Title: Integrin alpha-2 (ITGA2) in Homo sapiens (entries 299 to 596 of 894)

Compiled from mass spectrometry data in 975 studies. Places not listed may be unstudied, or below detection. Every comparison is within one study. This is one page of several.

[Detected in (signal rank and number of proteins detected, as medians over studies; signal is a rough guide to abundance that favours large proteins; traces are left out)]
VL-17A cells [no. 1900 of 6100 (1 study)]
SGBS preadipocytes [no. 1200 of 2600 (1 study)]
spleen [no. 1400 of 3200 (1 study)]
prostate cancer organoids [no. 2000 of 7100 (1 study)]
lentoid bodies [no. 2300 of 8700 (1 study)]
JHOC-5 cells [no. 2000 of 6900 (2 studies, 1600 to 2400)]
brain organoids (Homo sapiens with Oropouche virus) [no. 1800 of 5200 (1 study)]
WPMY-1 cells [no. 1400 of 3100 (1 study)]
fibroblasts (Homo sapiens with human cytomegalovirus) [no. 2000 of 6600 (1 study)]
KM12SM cells [no. 2000 of 6700 (1 study)]
colorectal adenoma [no. 1800 of 5200 (2 studies, 1500 to 2100)]
KGN cells [no. 1600 of 4100 (3 studies, 420 to 2500)]
SW480 cells [no. 2200 of 7400 (6 studies, 1000 to 3700)]
HMEC-1 cells [no. 1400 of 3300 (1 study)]
pancreatic stroma [no. 1800 of 5300 (1 study)]
adipose-derived stem cells [no. 1400 of 3100 (1 study)]
ileum [no. 1500 of 3500 (1 study)]
pancreatic islets [no. 1700 of 4700 (3 studies, 630 to 4700)]
Flp-In T-REx 293 cells [no. 2300 of 8300 (1 study)]
trophectoderm-like cells [no. 2400 of 8600 (1 study)]
SK-MEL-28 cells [no. 2600 of 11000 (1 study)]
pancreatic duct-like organoids [no. 1800 of 5200 (2 studies, 1000 to 2600)]
kidney cortex [no. 1700 of 4600 (2 studies, 1300 to 2200)]
olfactory neuroepithelial cells [no. 1400 of 2900 (1 study)]
RPTEC/TERT1 cells [no. 1500 of 3300 (2 studies, 1400 to 1500)]
H1975 cells [no. 1400 of 3000 (1 study)]
PANC-1 and stellate cell co-culture [no. 1200 of 2000 (1 study)]
exocrine pancreas parenchyma [no. 2000 of 5900 (1 study)]
carotid atherosclerotic plaque [no. 1700 of 4400 (1 study)]
1321N1 cells [no. 2700 of 11000 (1 study)]
HFFF2 cells (Homo sapiens with Human betaherpesvirus 5) [no. 2200 of 6800 (1 study)]
A549-hACE2 cells [no. 2200 of 6700 (1 study)]
glioma stem cells [no. 2200 of 7000 (3 studies, 1800 to 2900)]
SK-MEL-147 cells [no. 2400 of 8000 (1 study)]
A549-hACE2 cells (Homo sapiens with Severe acute respiratory syndrome coronavirus 2) [no. 2200 of 6700 (1 study)]
hTERT RPE-1 cells [no. 2300 of 7100 (3 studies, 420 to 2900)]
BLM cells [no. 2400 of 7700 (1 study)]
prostate tumor orthograft (Homo sapiens with Mus musculus) [no. 1500 of 3000 (1 study)]
HUVEC-CS cells [no. 2100 of 5900 (1 study)]
transplanted colon organoids [no. 1800 of 4700 (1 study)]
substantia nigra [no. 2000 of 5200 (1 study)]
GSC456 glioblastoma stem cells [no. 2300 of 7000 (1 study)]
paraganglioma [no. 1600 of 3500 (1 study)]
myotubes [no. 1400 of 2500 (1 study)]
HSC-6 cells [no. 1600 of 3200 (1 study)]
Patu-T cells [no. 1500 of 2800 (1 study)]
MDA-MB-468 cells [no. 2100 of 5600 (3 studies, 1300 to 3200)]
Caco-2 cells (Homo sapiens with Severe acute respiratory syndrome coronavirus 2) [no. 2000 of 5100 (4 studies, 1300 to 2700)]
MKN cells [no. 1300 of 2200 (1 study)]
U2OS cells [no. 2100 of 5400 (17 studies, middle half 1600 to 2600)]
ES-2 cells [no. 2000 of 4800 (1 study)]
PC-3 and PC-3M cells [no. 1400 of 2600 (1 study)]
KM12L4a cells [no. 2100 of 5600 (1 study)]
pancreatic neuroendocrine neoplasm [no. 2400 of 7000 (1 study)]
NCI-H1975 cells [no. 2100 of 5500 (2 studies, 780 to 3400)]
MCF7-TR cells [no. 1600 of 3100 (1 study)]
breast [no. 2300 of 6600 (2 studies)]
CHP-212 cells [no. 1300 of 1900 (1 study)]
glomerulus [no. 1600 of 2900 (2 studies, 1200 to 2000)]
lung tumor [no. 2000 of 4700 (5 studies, 630 to 2600)]
skin [no. 1800 of 3700 (7 studies, 1100 to 2600)]
NCI-H838 cells [no. 1600 of 3100 (1 study)]
olfactory bulb [no. 1700 of 3300 (1 study)]
colon cancer cells [no. 2300 of 6100 (1 study)]
gingival fibroblasts (Homo sapiens with Human alphaherpesvirus 1) [no. 2100 of 5200 (1 study)]
T47D cells [no. 1900 of 4300 (8 studies, middle half 1600 to 2200)]
cerebral cortex [no. 2200 of 5500 (4 studies, 1100 to 3700)]
BT-474 cells [no. 2200 of 5600 (3 studies, 1400 to 2900)]
brain [no. 2100 of 5100 (3 studies, 1700 to 2900)]
telencephalic organoids [no. 2300 of 5900 (1 study)]
SW48 cells [no. 1700 of 3400 (1 study)]
JSQ-3 cells [no. 1700 of 3300 (1 study)]
A549 cells (Homo sapiens with Simian adenovirus Y25 with Severe acute respiratory syndrome coronavirus 2) [no. 2400 of 6400 (1 study)]
fibroblastic foci [no. 1600 of 2700 (1 study)]
breast tumor [no. 2100 of 4900 (3 studies, 2100 to 2200)]
ERα-CALUX cells [no. 2100 of 4700 (1 study)]
soleus muscle [no. 2300 of 5800 (1 study)]
C3A cells [no. 1800 of 3400 (1 study)]
tumor [no. 2400 of 6200 (1 study)]
KM12 cells [no. 2300 of 5500 (2 studies, 1600 to 3000)]
ECRF24 cells [no. 1800 of 3300 (1 study)]
LS174T cells [no. 2100 of 4700 (2 studies, 2000 to 2300)]
A549-ACE2 cells (Homo sapiens with Severe acute respiratory syndrome coronavirus 2) [no. 2400 of 6000 (2 studies, 1900 to 2900)]
SW480 and SW620 cells [no. 1900 of 3700 (1 study)]
A375 cells [no. 2500 of 6100 (11 studies, middle half 1800 to 2800)]
OVCAR-3 cells [no. 3000 of 8700 (2 studies, 2900 to 3000)]
IGROV1 cells [no. 2300 of 5200 (1 study)]
HPNE cells [no. 2200 of 4900 (1 study)]
22Rv1 cells [no. 2300 of 5100 (6 studies, 1100 to 3700)]
epithelium overlying fibroblastic foci [no. 1600 of 2500 (1 study)]
kidney tubules [no. 2300 of 5000 (1 study)]
LN-229 cells [no. 1700 of 2900 (1 study)]
RKO cells [no. 2700 of 7000 (5 studies, 2400 to 3000)]
Caco-2 cells [no. 2300 of 4900 (6 studies, 600 to 4000)]
LNCaP cells [no. 2600 of 6300 (5 studies, 100 to 4200)]
kidney [no. 2100 of 4200 (4 studies, 1700 to 2600)]
glioblastoma cells [no. 2700 of 6800 (4 studies, 780 to 3500)]
liver [no. 2500 of 5800 (4 studies, 610 to 4800)]
A375R cells [no. 2500 of 5600 (1 study)]
HPDE cells [no. 1700 of 2500 (1 study)]
A431/CCKBR cells [no. 2000 of 3500 (1 study)]
esophageal epithelium [no. 1700 of 2500 (1 study)]
neural progenitor cells [no. 2500 of 5700 (1 study)]
A549-ACE2 cells [no. 2600 of 6000 (2 studies, 1900 to 3200)]
jejunal enterocytes [no. 2600 of 6200 (1 study)]
bronchoalveolar lavage fluid [no. 2300 of 4600 (1 study)]
iPSC-derived astrocytes [no. 2800 of 6900 (2 studies, 1900 to 3700)]
Huh-7 Lunet cells [no. 1800 of 2700 (1 study)]
neuroepithelial stem cells [no. 1900 of 3200 (1 study)]
ovarian carcinoma [no. 2300 of 4400 (1 study)]
SK-MEL-2 cells [no. 3100 of 8000 (1 study)]
embryoid bodies [no. 3400 of 9500 (1 study)]
cortical plate [no. 1700 of 2600 (1 study)]
THP-1 macrophages (Homo sapiens with Vaccinia virus) [no. 2900 of 7200 (1 study)]
H1792 cells [no. 1900 of 2900 (1 study)]
cardiac organoids [no. 2400 of 5000 (2 studies, 2200 to 2700)]
VCaP cells [no. 2900 of 7100 (1 study)]
oral squamous cell carcinoma [no. 2400 of 4600 (1 study)]
cytotrophoblast progenitor cells [no. 1900 of 2900 (1 study)]
THP-1 macrophages [no. 3000 of 7100 (1 study)]
NCI-H2030 cells [no. 2700 of 5600 (2 studies, 1500 to 3800)]
BT-549 cells [no. 2500 of 4800 (1 study)]
jejunal mucosa [no. 2900 of 6400 (1 study)]
Huh7 cells (Homo sapiens with Severe acute respiratory syndrome coronavirus 2) [no. 2800 of 5900 (2 studies, 2000 to 3500)]
cultured adipocytes [no. 2800 of 6000 (1 study)]
LNCaP AI cells [no. 3000 of 6700 (1 study)]
HAP1 cells [no. 3000 of 7100 (7 studies, 1700 to 4100)]
aortic valve [no. 2200 of 3800 (1 study)]
LM3 cells [no. 2600 of 5300 (1 study)]
honeycomb cyst airway [no. 2200 of 3500 (1 study)]
ovarian tumor [no. 3200 of 7700 (2 studies, 1400 to 5000)]
lung microvascular endothelial cells [no. 2500 of 4600 (1 study)]
pancreas [no. 3000 of 6200 (3 studies, 1600 to 3000)]
liver spheroids [no. 2900 of 5900 (1 study)]
T cells [no. 2600 of 4600 (2 studies, 2400 to 2800)]
SK-HEP-1 cells [no. 2300 of 3600 (1 study)]
A-498 cells [no. 3300 of 7400 (1 study)]
bone marrow plasma cells [no. 3000 of 5900 (1 study)]
A549-ACE2 cells (Homo sapiens with Severe acute respiratory syndrome-related coronavirus) [no. 2900 of 5700 (1 study)]
NLF cells [no. 2300 of 3600 (1 study)]
T-REx-293 cells [no. 3200 of 7100 (2 studies, 2800 to 3700)]
kidney organoids [no. 2500 of 4200 (1 study)]
sperm [no. 2800 of 5000 (1 study)]
HEK293 cells [no. 3300 of 7000 (27 studies, middle half 2600 to 3900)]
osteoblasts [no. 3300 of 7100 (1 study)]
choroid plexus organoids [no. 3200 of 6300 (1 study)]
HLE-B3 cells [no. 2700 of 4600 (1 study)]
CaOV3 cells [no. 2900 of 5000 (1 study)]
iPSC-derived cardiomyocytes [no. 3800 of 8800 (2 studies, 1500 to 6200)]
urinary bladder [no. 2800 of 4600 (1 study)]
SW620 cells [no. 3400 of 6800 (3 studies, 3100 to 4100)]
embryonic stem cells [no. 3900 of 9000 (3 studies, 1800 to 4300)]
Huh1 cells [no. 3200 of 5900 (2 studies, 1300 to 5100)]
exocrine pancreas [no. 3200 of 5800 (2 studies, 2600 to 3900)]
CD8+ CAR-T cells [no. 3400 of 6400 (1 study)]
iPSC-derived midbrain dopaminergic neurons [no. 3600 of 6800 (2 studies, 2400 to 4700)]
HEK293T cells [no. 3500 of 6400 (17 studies, middle half 2900 to 4100)]
frontal cortex [no. 2800 of 4100 (1 study)]
vertebra [no. 3300 of 5700 (1 study)]
SH-SY5Y cells [no. 3800 of 7500 (12 studies, middle half 2300 to 4200)]
OCI-AML3 cells [no. 2900 of 4300 (1 study)]
OVSAHO cells [no. 3100 of 5000 (1 study)]
Mast97 cells [no. 4200 of 8700 (1 study)]
monocyte-derived macrophages [no. 3600 of 6300 (2 studies, 3200 to 3900)]
WM239A cells [no. 3800 of 7100 (1 study)]
MIA PaCa-2 cells [no. 3400 of 5300 (2 studies, 880 to 5900)]
Jurkat cells [no. 4300 of 8400 (3 studies, 3400 to 5200)]
HEK293 Flp-In cells [no. 4300 of 8400 (1 study)]
cerebral organoids [no. 4100 of 7500 (3 studies, 2000 to 4700)]
iPSC-derived neuronal cells [no. 4200 of 7600 (1 study)]
synovial fibroblasts [no. 3700 of 6000 (1 study)]
tonsil [no. 3400 of 5000 (1 study)]
pelvis [no. 3600 of 5400 (1 study)]
GP2d cells [no. 3800 of 6200 (1 study)]
CD4+CCR6+ T cells [no. 3500 of 5000 (1 study)]
MEL202 R625G-DEG cells [no. 4400 of 7900 (1 study)]
293T cells [no. 4300 of 7600 (1 study)]
SK-N-BE(2) cells [no. 3800 of 6000 (1 study)]
induced pluripotent stem cells [no. 4400 of 7800 (9 studies, middle half 4100 to 5300)]
293T cells (Homo sapiens with Severe acute respiratory syndrome coronavirus 2) [no. 4300 of 7600 (1 study)]
iPSC-derived myoblasts [no. 3800 of 5700 (1 study)]
double-positive cells [no. 3800 of 5800 (1 study)]
melanoma [no. 4300 of 7400 (2 studies, 3900 to 4800)]
K029A cells [no. 4200 of 6600 (1 study)]
iPSC-derived neurons [no. 4200 of 6600 (1 study)]
peripheral blood leukemia cells [no. 4000 of 5800 (1 study)]
thoracic aorta [no. 4400 of 6800 (1 study)]
SEM cells [no. 4800 of 8100 (1 study)]
KBM-7 cells [no. 4800 of 7500 (1 study)]
articular chondrocytes [no. 4700 of 7200 (1 study)]
OPM-2 cells [no. 5100 of 8100 (1 study)]
JJN-3 cells [no. 5200 of 8400 (1 study)]
QBI-293 cells [no. 4700 of 7000 (1 study)]
KCNR cells [no. 5400 of 8700 (1 study)]
medulloblastoma [no. 5300 of 8200 (1 study)]
medulloblastoma tumor [no. 5300 of 8300 (1 study)]
D283 Med cells [no. 6300 of 9600 (1 study)]

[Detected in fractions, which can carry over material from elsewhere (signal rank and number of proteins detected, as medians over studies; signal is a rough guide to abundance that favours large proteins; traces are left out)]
N/TERT keratinocytes, cell surface [no. 8 of 2800 (1 study)]
PANC-1 cells, cell surface [no. 6 of 1400 (1 study)]
kidney organoids, cell surface [no. 5 of 350 (1 study)]
pancreatic cancer cell lines, cell surface [no. 16 of 3600 (1 study)]
trophectoderm stem cells, extracellular vesicles [no. 15 of 2300 (1 study)]
pancreatic stellate cells, cell surface [no. 14 of 1800 (1 study)]
HaCaT cells, cell surface [no. 12 of 1100 (1 study)]
pancreatic cancer cell lines, nucleus [no. 23 of 2800 (1 study)]
PANC-1 cells, extracellular vesicles [no. 28 of 2500 (1 study)]
HF-TERT fibroblasts, cell surface (Homo sapiens with human cytomegalovirus) [no. 26 of 1700 (1 study)]
trophectoderm stem cells, cell surface [no. 20 of 1000 (1 study)]
HFFF-TERT fibroblasts, cell surface [no. 30 of 1900 (2 studies, 20 to 41)]
MDA-MB-231 cells, cell surface [no. 14 of 310 (2 studies, 10 to 18)]
IMR-90 cells, lysosomes [no. 31 of 1300 (1 study)]
COLO 205 cells, extracellular vesicles [no. 41 of 2100 (1 study)]
PC-3 cells, extracellular vesicles [no. 31 of 1000 (3 studies, 26 to 120)]
SEM cells, cell surface [no. 58 of 2400 (1 study)]
MDA-MB-231 cells, extracellular vesicles [no. 54 of 1500 (8 studies, middle half 22 to 120)]
AGS cells, extracellular vesicles (Homo sapiens with Helicobacter pylori) [no. 58 of 1600 (1 study)]
cardiac progenitor cells, extracellular vesicles [no. 48 of 960 (2 studies, 45 to 52)]
PNT2 cells, membranes [no. 92 of 3000 (1 study)]
BxPC-3 cells, extracellular vesicles (Homo sapiens with Rattus norvegicus) [no. 54 of 960 (1 study)]
skin, amyloid fibril extract [no. 83 of 1900 (1 study)]
LNCaP cells, extracellular vesicles [no. 130 of 3800 (1 study)]
myoblasts, membranes [no. 120 of 3000 (1 study)]
YTS-1 cells, extracellular vesicles [no. 44 of 410 (1 study)]
AGS cells, extracellular vesicles [no. 82 of 1400 (1 study)]
HCT116 cells, membranes [no. 120 of 3100 (2 studies, 53 to 190)]
SK-N-AS cells, plasma membrane [no. 140 of 4400 (1 study)]
T128 cells, cell surface [no. 120 of 2800 (1 study)]
TOM-1 cells, cell surface [no. 110 of 2300 (1 study)]
fibroblasts, culture medium [no. 86 of 1300 (1 study)]
glioma cells, extracellular vesicles [no. 76 of 980 (1 study)]
HT-29 cells, extracellular vesicles [no. 120 of 2300 (1 study)]
A549 cells, early endosomes (Homo sapiens with Influenza A virus) [no. 210 of 7400 (1 study)]
placental mesenchymal stromal cells, extracellular vesicles [no. 82 of 880 (1 study)]
engineered vascular tissue, soluble extract [no. 250 of 8100 (1 study)]
DOK cells, migrasomes [no. 140 of 2300 (1 study)]
A549 cells, late endosomes (Homo sapiens with Influenza A virus) [no. 250 of 7200 (1 study)]
platelets, extracellular vesicles [no. 80 of 570 (2 studies, 50 to 110)]
HCT116 cells, extracellular vesicles [no. 150 of 1800 (1 study)]
U2OS cells, mitochondrial membranes [no. 210 of 3600 (1 study)]
MRC-5 cells, membranes [no. 150 of 1800 (2 studies, 86 to 210)]
Caco-2 cells, membranes [no. 180 of 2600 (1 study)]
SUP-B15 cells, cell surface [no. 180 of 2300 (1 study)]
vascular smooth muscle cells, extracellular vesicles [no. 180 of 2300 (2 studies, 73 to 290)]
umbilical vein endothelial cells, mitochondria [no. 200 of 2900 (1 study)]
MDA-MB-231 cells, perchloric acid-soluble fraction [no. 89 of 540 (1 study)]
MRC-5 cells, extracellular vesicles [no. 110 of 860 (2 studies, 35 to 190)]
MCF7 cells, extracellular vesicles [no. 120 of 940 (3 studies, 60 to 200)]
SW480 cells, extracellular vesicles [no. 170 of 1600 (2 studies, 150 to 190)]
PC-3 cells, membranes [no. 290 of 4600 (1 study)]
NCI-H358 cells in decellularized lung scaffold, extracellular matrix extract (Homo sapiens with Rattus norvegicus) [no. 240 of 3000 (1 study)]
SH-SY5Y cells, cell surface [no. 220 of 2300 (1 study)]
Caco-2 cells, extracellular vesicles [no. 190 of 1700 (1 study)]
HUVEC, extracellular matrix deposit [no. 200 of 1700 (1 study)]
retina, lysis buffer extract [no. 340 of 4400 (1 study)]
fibroblasts, organelles (Homo sapiens with Murine respirovirus) [no. 420 of 6700 (1 study)]
white matter, extracellular vesicles [no. 300 of 3500 (1 study)]
HCT116 cells, mitochondria [no. 270 of 2700 (1 study)]
retina, RIPA buffer extract [no. 360 of 4600 (1 study)]
IMR-90 cells, soluble fraction [no. 470 of 7100 (1 study)]
fibroblasts, organelles [no. 460 of 6700 (1 study)]
trophectoderm stem cells, nanovesicles [no. 260 of 2100 (1 study)]
glomerulus, cellular fraction [no. 290 of 2300 (1 study)]
plasma cells, cell surface [no. 360 of 3500 (1 study)]
iPSC-derived astrocytes, extracellular vesicles [no. 320 of 2700 (1 study)]
MIHA cells, extracellular vesicles [no. 280 of 1800 (1 study)]
blood plasma, extracellular vesicles [no. 230 of 1200 (4 studies, 160 to 350)]
stem cells from human exfoliated deciduous teeth, culture medium [no. 340 of 2100 (1 study)]
NLF cells, plasma membrane [no. 490 of 4300 (1 study)]
bone marrow mesenchymal stromal cells, culture medium [no. 320 of 1900 (1 study)]
Huh7 cells, cytoplasm [no. 560 of 5700 (1 study)]
LAPC-4 cells, extracellular vesicles [no. 570 of 5600 (1 study)]
virions (Human betaherpesvirus 5 with Homo sapiens) [no. 380 of 2300 (2 studies, 290 to 460)]
dermal fibroblasts, extracellular matrix [no. 300 of 1400 (1 study)]
MCF10A cells, extracellular vesicles [no. 260 of 1000 (3 studies, 79 to 440)]
16HBE14o- cells, extracellular vesicles [no. 280 of 1200 (1 study)]
B-ALL cell lines, cell surface [no. 220 of 750 (1 study)]
16HBE14o- cells, microvesicles (Homo sapiens with Mycobacteroides abscessus) [no. 560 of 4500 (1 study)]
HCC4011 cells, culture medium [no. 240 of 850 (1 study)]
hippocampus, lysis buffer extract [no. 550 of 4300 (1 study)]
dental pulp stem cells, culture medium [no. 400 of 2300 (1 study)]
pancreatic cancer cell lines, culture medium [no. 460 of 2900 (2 studies, 9 to 920)]
MDA-MB-231 cells, culture medium [no. 450 of 2800 (2 studies, 420 to 490)]
virions (Zaire ebolavirus with Homo sapiens) [no. 500 of 3300 (1 study)]
endothelial cells, extracellular vesicles [no. 290 of 1100 (1 study)]
kidney tubulointerstitium, cellular fraction [no. 400 of 2000 (1 study)]
lung, extracellular vesicles [no. 380 of 1800 (1 study)]
glioblastoma cells, mitochondria-associated membranes [no. 780 of 7500 (1 study)]
PANC-1 cells, culture medium [no. 360 of 1600 (3 studies, 120 to 600)]
fibroblasts, nucleus (Homo sapiens with Murine respirovirus) [no. 740 of 6600 (1 study)]
MCF7 cells, membrane and organelle fraction [no. 390 of 1800 (1 study)]
HepG2 cells, mitochondria [no. 380 of 1700 (1 study)]
umbilical vein endothelial cells, mitochondria (Homo sapiens with Acinetobacter baumannii) [no. 480 of 2600 (1 study)]
NBL-S cells, plasma membrane [no. 660 of 4800 (1 study)]
SH-SY5Y cells, plasma membrane [no. 660 of 4600 (1 study)]
16HBE14o- cells, microvesicles [no. 600 of 3800 (1 study)]
angular gyrus, sarkosyl-insoluble fraction [no. 860 of 7500 (1 study)]
LoVo cells, extracellular vesicles [no. 450 of 2000 (1 study)]
AsPC-1 cells, culture medium [no. 380 of 1300 (1 study)]